Title: PC 36:4 (entries 1 to 152 of 304)

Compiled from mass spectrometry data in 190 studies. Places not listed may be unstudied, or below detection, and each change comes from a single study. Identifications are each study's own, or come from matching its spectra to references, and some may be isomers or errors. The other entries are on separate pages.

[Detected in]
• blood plasma (Homo sapiens) | 25 studies
• liver (Mus musculus) | 18 studies
• blood serum (Homo sapiens) | 12 studies
• blood plasma (Mus musculus) | 10 studies
• blood serum (Mus musculus) | 7 studies
• feces (Homo sapiens) | 5 studies
• blood plasma (Rattus norvegicus) | 5 studies
• brain (Mus musculus) | 4 studies
• skeletal muscle (Mus musculus) | 4 studies
• cerebral cortex (Mus musculus) | 4 studies
• head (Drosophila melanogaster) | 3 studies
• subcutaneous adipose tissue (Homo sapiens) | 3 studies
• kidney (Mus musculus) | 3 studies
• cecal contents (Mus musculus) | 3 studies
• retina (Mus musculus) | 3 studies
• sciatic nerve (Mus musculus) | 3 studies
• blood serum (Rattus norvegicus) | 3 studies
• breast cancer cell lines (Homo sapiens) | 2 studies
• kidney cancer cell lines (Homo sapiens) | 2 studies
• liver cancer cell lines (Homo sapiens) | 2 studies
• prostate cancer cell lines (Homo sapiens) | 2 studies
• stomach cancer cell lines (Homo sapiens) | 2 studies
• thyroid cancer cells (Homo sapiens) | 2 studies
• urinary tract cancer cells (Homo sapiens) | 2 studies
• HEK293 cells (Homo sapiens) | 2 studies
• visceral adipose tissue (Homo sapiens) | 2 studies
• urine (Homo sapiens) | 2 studies
• white adipose tissue (Homo sapiens) | 2 studies
• Huh-7 Lok cells (Homo sapiens) | 2 studies
• liver (Homo sapiens) | 2 studies
• iPSC-derived microglia (Homo sapiens) | 2 studies
• C2C12 cells (Mus musculus) | 2 studies
• feces (Mus musculus) | 2 studies
• heart (Mus musculus) | 2 studies
• peritoneal macrophages (Mus musculus) | 2 studies
• bone marrow-derived macrophages (Mus musculus) | 2 studies
• basal ganglia (Mus musculus) | 2 studies
• cerebellum (Mus musculus) | 2 studies
• hippocampus (Mus musculus) | 2 studies
• hypothalamus (Mus musculus) | 2 studies
• medulla (Mus musculus) | 2 studies
• midbrain (Mus musculus) | 2 studies
• olfactory bulb (Mus musculus) | 2 studies
• pons (Mus musculus) | 2 studies
• thalamus (Mus musculus) | 2 studies
• lung airways (Mus musculus) | 2 studies
• liver (Rattus norvegicus) | 2 studies
• feces (microbial community with Homo sapiens) | 2 studies
• eggs (Aedes albopictus) | 1 study
• bulb (Allium sativum) | 1 study
• shoot (Arabidopsis thaliana) | 1 study
• leaf (Arabidopsis thaliana) | 1 study
• root (Arabidopsis thaliana) | 1 study
• blood plasma (Bos taurus) | 1 study
• uterine flush (Bos taurus) | 1 study
• follicular fluid (Bos taurus) | 1 study
• blood serum (Bos taurus) | 1 study
• duodenum (Canis lupus familiaris) | 1 study
• ileum (Canis lupus familiaris) | 1 study
• colon (Canis lupus familiaris) | 1 study
• rectum (Canis lupus familiaris) | 1 study
• blood plasma (Canis lupus familiaris) | 1 study
• skeletal muscle (Danio rerio) | 1 study
• larva (Danio rerio) | 1 study
• fruit (Fragaria x ananassa) | 1 study
• whole body (Haemonchus contortus) | 1 study
• autonomic ganglia cancer cell lines (Homo sapiens) | 1 study
• biliary tract cancer cell lines (Homo sapiens) | 1 study
• bone cancer cell lines (Homo sapiens) | 1 study
• central nervous system cancer cell lines (Homo sapiens) | 1 study
• endometrium cancer cell lines (Homo sapiens) | 1 study
• haematopoietic and lymphoid cancer cell lines (Homo sapiens) | 1 study
• large intestine cancer cell lines (Homo sapiens) | 1 study
• lung cancer cell lines (Homo sapiens) | 1 study
• esophagus cancer cell lines (Homo sapiens) | 1 study
• ovary cancer cell lines (Homo sapiens) | 1 study
• pancreas cancer cell lines (Homo sapiens) | 1 study
• pleura cancer cell lines (Homo sapiens) | 1 study
• salivary gland cancer cell lines (Homo sapiens) | 1 study
• skin cancer cell lines (Homo sapiens) | 1 study
• soft tissue cancer cell lines (Homo sapiens) | 1 study
• upper aerodigestive tract cancer cell lines (Homo sapiens) | 1 study
• MDA-MB-468 cells (Homo sapiens) | 1 study
• SKOV3IP1 cells (Homo sapiens) | 1 study
• adipocytes (Homo sapiens) | 1 study
• kidney (Homo sapiens) | 1 study
• bronchoalveolar lavage fluid (Homo sapiens) | 1 study
• Huh7 cells (Homo sapiens) | 1 study
• vitreous humor (Homo sapiens) | 1 study
• GSC 8-11 cells (Homo sapiens) | 1 study
• pancreatic cyst fluid (Homo sapiens) | 1 study
• skeletal muscle (Homo sapiens) | 1 study
• muscle (Homo sapiens) | 1 study
• cerebrospinal fluid (Homo sapiens) | 1 study
• AML cell lines (Homo sapiens) | 1 study
• B-cell ALL cell lines (Homo sapiens) | 1 study
• B-cell lymphoma cell lines (Homo sapiens) | 1 study
• CML cell lines (Homo sapiens) | 1 study
• Ewing sarcoma cell lines (Homo sapiens) | 1 study
• T-cell ALL cell lines (Homo sapiens) | 1 study
• T-cell lymphoma cell lines (Homo sapiens) | 1 study
• bile duct cancer cell lines (Homo sapiens) | 1 study
• chondrosarcoma cell lines (Homo sapiens) | 1 study
• colorectal cancer cell lines (Homo sapiens) | 1 study
• endometrial cancer cell lines (Homo sapiens) | 1 study
• esophageal cancer cell lines (Homo sapiens) | 1 study
• giant cell tumor cells (Homo sapiens) | 1 study
• glioma cells (Homo sapiens) | 1 study
• other leukemia cell lines (Homo sapiens) | 1 study
• NSCLC cell lines (Homo sapiens) | 1 study
• small cell lung cancer cells (Homo sapiens) | 1 study
• Burkitt lymphoma cell lines (Homo sapiens) | 1 study
• diffuse large B-cell lymphoma cell lines (Homo sapiens) | 1 study
• Hodgkin lymphoma cell lines (Homo sapiens) | 1 study
• medulloblastoma cell lines (Homo sapiens) | 1 study
• melanoma cell lines (Homo sapiens) | 1 study
• mesothelioma cell lines (Homo sapiens) | 1 study
• multiple myeloma cells (Homo sapiens) | 1 study
• neuroblastoma cell lines (Homo sapiens) | 1 study
• osteosarcoma cell lines (Homo sapiens) | 1 study
• ovarian cancer cell lines (Homo sapiens) | 1 study
• pancreatic cancer cell lines (Homo sapiens) | 1 study
• soft tissue sarcoma cells (Homo sapiens) | 1 study
• upper aerodigestive cancer cells (Homo sapiens) | 1 study
• K562 cells (Homo sapiens) | 1 study
• iPSC-derived cardiomyocytes (Homo sapiens) | 1 study
• BT-549 cells (Homo sapiens) | 1 study
• CD4+ T cells (Homo sapiens) | 1 study
• breast milk (Homo sapiens) | 1 study
• jejunum lumen (Homo sapiens) | 1 study
• melanoma xenograft tumor (Homo sapiens with Mus musculus) | 1 study
• esophagus (Homo sapiens) | 1 study
• prostate (Homo sapiens) | 1 study
• 22Rv1 cells (Homo sapiens) | 1 study
• BE(1)N cells (Homo sapiens) | 1 study
• BE(2) cells (Homo sapiens) | 1 study
• CHLA-122 cells (Homo sapiens) | 1 study
• CHLA-136 cells (Homo sapiens) | 1 study
• CHLA-15 cells (Homo sapiens) | 1 study
• CHLA-20 cells (Homo sapiens) | 1 study
• COG-N-144 cells (Homo sapiens) | 1 study
• COG-N-145 cells (Homo sapiens) | 1 study
• induced pluripotent stem cells (Homo sapiens) | 1 study
• pluripotent stem cells (Homo sapiens) | 1 study
• definitive endoderm (Homo sapiens) | 1 study
• anterior foregut endoderm (Homo sapiens) | 1 study
• lung progenitor cells (Homo sapiens) | 1 study
• hepatocytes (Homo sapiens) | 1 study
• umbilical cord blood plasma (Homo sapiens) | 1 study
• cord blood plasma (Homo sapiens) | 1 study
• HOG cells (Homo sapiens) | 1 study
• brain organoids (Homo sapiens) | 1 study